# prs (Ribose-phosphate pyrophosphokinase), Acinetobacter baumannii

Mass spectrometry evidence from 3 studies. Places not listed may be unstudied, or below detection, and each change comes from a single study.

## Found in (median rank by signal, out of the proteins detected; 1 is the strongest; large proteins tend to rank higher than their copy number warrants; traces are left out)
• cultured cells	#260 of 1800 (3 studies, 180 to 330)

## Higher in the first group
• xanthocillin X-resistant mutants vs wild type [Acinetobacter baumannii ATCC 19606 cells]: 1.7x (n=4)
• xanthocillin X vs DMSO [Acinetobacter baumannii ATCC 19606 cells]: 2.1x (n=4)